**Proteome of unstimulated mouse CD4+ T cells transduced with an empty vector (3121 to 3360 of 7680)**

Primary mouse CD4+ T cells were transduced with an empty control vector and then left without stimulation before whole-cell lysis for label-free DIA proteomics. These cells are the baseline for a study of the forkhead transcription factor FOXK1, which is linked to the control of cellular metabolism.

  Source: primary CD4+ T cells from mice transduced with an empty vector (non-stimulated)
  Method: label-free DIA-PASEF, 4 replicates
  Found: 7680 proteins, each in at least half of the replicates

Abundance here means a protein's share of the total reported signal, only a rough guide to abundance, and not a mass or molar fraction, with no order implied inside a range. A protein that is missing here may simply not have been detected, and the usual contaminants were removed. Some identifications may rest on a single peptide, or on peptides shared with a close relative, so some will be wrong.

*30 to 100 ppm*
A430005L14Rik (RIKEN cDNA A430005L14 gene); Acot8 (Acyl-coenzyme A thioesterase 8); Actr10 (Actin-related protein 10); Adam10 (Disintegrin and metalloproteinase domain-containing protein 10); Akna (Microtubule organization protein AKNA); Akr7a2 (Aflatoxin B1 aldehyde reductase member 2); Alad (Delta-aminolevulinic acid dehydratase); Aldh3a2 (Aldehyde dehydrogenase family 3 member A2).
Anapc5 (Anaphase-promoting complex subunit 5); Ankrd17 (Ankyrin repeat domain-containing protein 17); Ap3s1 (AP-3 complex subunit sigma-1); Apip (Methylthioribulose-1-phosphate dehydratase); Armc8 (Armadillo repeat-containing protein 8); Armt1 (Damage-control phosphatase ARMT1); Atg2b (Autophagy-related protein 2 homolog B); Atp11b (Phospholipid-transporting ATPase IF).
Atpaf2 (ATP synthase mitochondrial F1 complex assembly factor 2); Auh (Methylglutaconyl-CoA hydratase, mitochondrial); Babam2 (BRISC and BRCA1-A complex member 2); Bacc1 (BPTF-associated chromatin complex component 1); Bola2 (BolA-like protein 2); Carhsp1 (Calcium-regulated heat stable protein 1); Carmil2 (Capping protein regulator and myosin 1 linker 2); Ccdc97 (Coiled-coil domain-containing protein 97).
Cd226 (CD226 antigen); Cd2ap (CD2-associated protein); Cdan1 (Codanin-1); Cdc27 (Cell division cycle protein 27 homolog); Cdk5 (Cyclin-dependent kinase 5); Chd3 (DNA helicase); Cib1 (Calcium and integrin-binding protein 1); Clpx (ATP-dependent clpX-like chaperone, mitochondrial).
Clybl (Citramalyl-CoA lyase, mitochondrial); Cmss1 (Protein CMSS1); Cntrl (Centriolin); Coa7 (Cytochrome c oxidase assembly factor 7); Colgalt1 (Procollagen galactosyltransferase 1); Comtd1 (Catechol O-methyltransferase domain-containing protein 1); Cpt2 (Carnitine O-palmitoyltransferase 2, mitochondrial); Cryzl1 (Quinone oxidoreductase-like protein 1).
Csnk1g1 (Casein kinase I isoform gamma-1); Cxxc1 (CXXC-type zinc finger protein 1); Dctn4 (Dynactin subunit 4); Dcun1d5 (DCN1-like protein 5); Ddb2 (DNA damage-binding protein 2); Ddx41 (Probable ATP-dependent RNA helicase DDX41); Dgkz (Diacylglycerol kinase); Dhx16 (RNA helicase).
Dhx38 (RNA helicase); Dlgap4 (Disks large-associated protein 4); Dnaaf10 (Dynein axonemal assembly factor 10); Dnajc10 (DnaJ homolog subfamily C member 10); Eeig1 (Early estrogen-induced gene 1 protein); Ehd1 (EH domain-containing protein 1); Elf4 (ETS-related transcription factor Elf-4); Elp4 (Elongator complex protein 4).
Emc10 (ER membrane protein complex subunit 10); Ensa (Alpha-endosulfine); Ep300 (Histone acetyltransferase p300); Ermp1 (Endoplasmic reticulum metallopeptidase 1); Ethe1 (Persulfide dioxygenase ETHE1, mitochondrial); Exoc2 (Exocyst complex component 2); Exoc6 (Exocyst complex component); Fam133b (Protein FAM133B).
Fcf1 (rRNA-processing protein FCF1 homolog); Fnbp4 (Formin-binding protein 4); Fnta (Protein farnesyltransferase/geranylgeranyltransferase type-1 subunit alpha); Frmd8 (FERM domain-containing protein 8); Gbe1 (1,4-alpha-glucan-branching enzyme); Gcat (2-amino-3-ketobutyrate coenzyme A ligase, mitochondrial); Gemin2 (Gem-associated protein 2); Gigyf2 (GRB10-interacting GYF protein 2).
Gins4 (DNA replication complex GINS protein SLD5); Glmp (Glycosylated lysosomal membrane protein); Glrx5 (Glutaredoxin-related protein 5, mitochondrial); Gnl2 (Nucleolar GTP-binding protein 2); Gps2 (G protein pathway suppressor 2); Grap (GRB2-related adapter protein); Gtf2e1 (General transcription factor IIE subunit 1); Hacd2 (Very-long-chain (3R)-3-hydroxyacyl-CoA dehydratase 2).
Hectd1 (E3 ubiquitin-protein ligase); Helz (Probable helicase with zinc finger domain); Hemgn (Hemogen); Herc4 (Probable E3 ubiquitin-protein ligase HERC4); Idh1 (Isocitrate dehydrogenase [NADP] cytoplasmic); Igf2bp3 (Insulin-like growth factor 2 mRNA-binding protein 3); Igf2r (Cation-independent mannose-6-phosphate receptor); Insrr (Insulin receptor-related protein).
Ints6 (Integrator complex subunit 6); Ints7 (Integrator complex subunit 7); Ints9 (Integrator complex subunit 9); Kat6a (Histone acetyltransferase KAT6A); Kat7 (Histone acetyltransferase KAT7); Kin (DNA/RNA-binding protein KIN17); Kmt2b (Histone-lysine N-methyltransferase 2B); Kpna1 (Importin subunit alpha-5).
Kpna6 (Importin subunit alpha-7); Larp4 (La-related protein 4); Leng8 (Leukocyte receptor cluster (LRC) member 8); Lin7c (Protein lin-7 homolog C); Lyrm4 (LYR motif-containing protein 4); Lyz1 (Lysozyme C-1); Map1lc3b (Microtubule-associated protein 1 light chain 3 beta); Mapkapk3 (MAP kinase-activated protein kinase 3).
Mcl1 (Induced myeloid leukemia cell differentiation protein Mcl-1 homolog); Mecr (Enoyl-[acyl-carrier-protein] reductase, mitochondrial); Med16 (Mediator of RNA polymerase II transcription subunit 16); Mettl1 (tRNA (guanine-N(7)-)-methyltransferase); Mettl16 (RNA N(6)-adenosine-methyltransferase METTL16); Mff (Mitochondrial fission factor); Mgat1 (Alpha-1,3-mannosyl-glycoprotein 2-beta-N-acetylglucosaminyltransferase); Mgmt (Methylated-DNA--protein-cysteine methyltransferase).
Mier1 (Mesoderm induction early response protein 1); Mlh1 (DNA mismatch repair protein Mlh1); Mmgt1 (ER membrane protein complex subunit 5); Morc3 (MORC family CW-type zinc finger protein 3); Mrpl1 (Large ribosomal subunit protein uL1m); Mrpl24 (Large ribosomal subunit protein uL24m); Mrpl34 (Large ribosomal subunit protein bL34m); Mrpl44 (Large ribosomal subunit protein mL44).
Mrpl45 (Large ribosomal subunit protein mL45); Mrpl47 (Large ribosomal subunit protein uL29m); Mrpl55 (Large ribosomal subunit protein mL55); Mrps21 (Small ribosomal subunit protein bS21m); Mtch1 (Mitochondrial carrier homolog 1); Mtor (Serine/threonine-protein kinase mTOR); Naa35 (N-alpha-acetyltransferase 35, NatC auxiliary subunit); Napg (Gamma-soluble NSF attachment protein).
Ncald (Neurocalcin-delta); Ncapg2 (Condensin-2 complex subunit G2); Ndc1 (Nucleoporin NDC1); Ndrg2 (Protein NDRG2); Nelfe (Negative elongation factor E); Nfatc2ip (NFATC2-interacting protein); Nit1 (Deaminated glutathione amidase); Nrbp1 (Nuclear receptor-binding protein).
Nsd2 (Histone-lysine N-methyltransferase NSD2); Nsd3 (Histone-lysine N-methyltransferase NSD3); Nsmce1 (Non-structural maintenance of chromosomes element 1 homolog); Nt5c3a (Cytosolic 5'-nucleotidase 3A); Opa1 (Dynamin-like GTPase OPA1, mitochondrial); Orc5 (Origin recognition complex subunit 5); Osbp (Oxysterol-binding protein 1); Otud4 (OTU domain-containing protein 4).
Pals2 (Protein PALS2); Paxbp1 (PAX3- and PAX7-binding protein 1); Pcyt1a (Choline-phosphate cytidylyltransferase A); Pdpk1 (3-phosphoinositide-dependent protein kinase 1); Pdxp (Chronophin); Pelo (Protein pelota homolog); Pfdn1 (Prefoldin subunit 1); Pfdn5 (Prefoldin subunit 5).
Pggt1b (Geranylgeranyl transferase type-1 subunit beta); Pgm3 (Phosphoacetylglucosamine mutase); Phf23 (PHD finger protein 23); Phka2 (Phosphorylase b kinase regulatory subunit alpha, liver isoform); Pi4ka (Phosphatidylinositol 4-kinase alpha); Pigt (GPI-anchor transamidase component PIGT); Pinx1 (PIN2/TERF1-interacting telomerase inhibitor 1); Pip4k2b (Phosphatidylinositol 5-phosphate 4-kinase type-2 beta).
Pip4k2c (Phosphatidylinositol 5-phosphate 4-kinase type-2 gamma); Plgrkt (Plasminogen receptor (KT)); Plk1 (Serine/threonine-protein kinase PLK1); Plscr1 (Phospholipid scramblase 1); Pnpo (Pyridoxine-5'-phosphate oxidase); Polb (DNA polymerase beta); Polr1b (DNA-directed RNA polymerase I subunit RPA2); Ppcs (Phosphopantothenate--cysteine ligase).
Ppp1r2 (Protein phosphatase inhibitor 2); Praf2 (PRA1 family protein 2); Prkab1 (5'-AMP-activated protein kinase subunit beta-1); Prkch (Protein kinase C eta type); Prkrip1 (PRKR-interacting protein 1); Prpf38b (Pre-mRNA-splicing factor 38B); Qrich1 (Transcriptional regulator QRICH1); R3hdm1 (R3H domain containing 1).
Rab43 (Ras-related protein Rab-43); Raph1 (Ras association (RalGDS/AF-6) and pleckstrin homology domains 1); Rbl1 (Retinoblastoma-like protein 1); Rcbtb2 (RCC1 and BTB domain-containing protein 2); Rcn1 (Reticulocalbin-1); Rcn2 (Reticulocalbin-2); Rhof (Rho-related GTP-binding protein RhoF); Rhot1 (Mitochondrial Rho GTPase 1).
Rnf213 (E3 ubiquitin-protein ligase RNF213); Rpap3 (RNA polymerase II-associated protein 3); Samsn1 (SAM domain-containing protein SAMSN-1); Sap130 (Histone deacetylase complex subunit SAP130); Sco2 (Protein SCO2 homolog, mitochondrial); Sfr1 (Swi5-dependent recombination DNA repair protein 1 homolog); Sgpl1 (Sphingosine-1-phosphate lyase 1); Skic2 (Superkiller complex protein 2).
Slamf1 (Signaling lymphocytic activation molecule); Slc25a10 (Mitochondrial dicarboxylate carrier); Slc30a7 (Zinc transporter 7); Slu7 (Pre-mRNA-splicing factor SLU7); Smc5 (Structural maintenance of chromosomes protein 5); Smc6 (Structural maintenance of chromosomes protein 6); Smyd5 (Protein-lysine N-trimethyltransferase SMYD5); Spp2 (Secreted phosphoprotein 24).
Ss18 (Protein SSXT); Strn4 (Striatin-4); Sun1 (SUN domain-containing protein 1); Suox (Sulfite oxidase, mitochondrial); Tacc3 (Transforming acidic coiled-coil-containing protein 3); Tarbp1 (tRNA (guanosine(18)-2'-O)-methyltransferase TARBP1); Tbc1d1 (TBC1 domain family member 1); Tbc1d10a (TBC1 domain family member 10A).
Tbcc (Tubulin-specific chaperone C); Tbx21 (T-box transcription factor TBX21); Tcirg1 (V-type proton ATPase subunit a); Terf2ip (Telomeric repeat-binding factor 2-interacting protein 1); Tfeb (Transcription factor EB); Tgfb1 (Transforming growth factor beta-1 proprotein); Tipin (TIMELESS-interacting protein); Tmlhe (Trimethyllysine dioxygenase, mitochondrial).
Tnpo2 (Transportin 2 (importin 3, karyopherin beta 2b)); Topbp1 (DNA topoisomerase 2-binding protein 1); Tox4 (TOX high mobility group box family member 4); Tp53bp1 (TP53-binding protein 1); Tpp1 (Tripeptidyl-peptidase 1); Trappc5 (Trafficking protein particle complex subunit 5); Trim25 (E3 ubiquitin/ISG15 ligase TRIM25); Trim33 (E3 ubiquitin-protein ligase TRIM33).
Trmt6 (tRNA (adenine(58)-N(1))-methyltransferase non-catalytic subunit TRM6); Tsr2 (Pre-rRNA-processing protein TSR2 homolog); Tssc4 (U5 small nuclear ribonucleoprotein TSSC4); Ube2q1 (Ubiquitin-conjugating enzyme E2 Q1); Ube2r2 (Ubiquitin-conjugating enzyme E2 R2); Ube4b (Ubiquitin conjugation factor E4 B); Ubr5 (E3 ubiquitin-protein ligase UBR5); Urb1 (Nucleolar pre-ribosomal-associated protein 1).
Usp4 (Ubiquitin carboxyl-terminal hydrolase 4); Wdr24 (GATOR2 complex protein WDR24); Ylpm1 (YLP motif containing 1); Zcchc10 (Zinc finger CCHC domain-containing protein 10); Zfp384 (Zinc finger protein 384); Znf622 (Cytoplasmic 60S subunit biogenesis factor ZNF622); Zw10 (Centromere/kinetochore protein zw10 homolog); Zwint (Outer kinetochore KNL1 complex subunit ZWINT).